# Chlorocebus sabaeus NAGK N-acetylglucosamine kinase [A0A0D9RRU2]

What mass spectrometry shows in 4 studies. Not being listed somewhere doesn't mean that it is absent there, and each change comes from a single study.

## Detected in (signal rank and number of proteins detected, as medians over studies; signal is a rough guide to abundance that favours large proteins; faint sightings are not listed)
- Vero E6 cells  no. 920 of 5100 (2 studies, 780 to 1100)
- COS-7 cells  no. 2200 of 7900 (1 study)
- Vero E6 cells (Chlorocebus sabaeus with Severe acute respiratory syndrome coronavirus 2)  no. 1700 of 4400 (3 studies, 690 to 2800)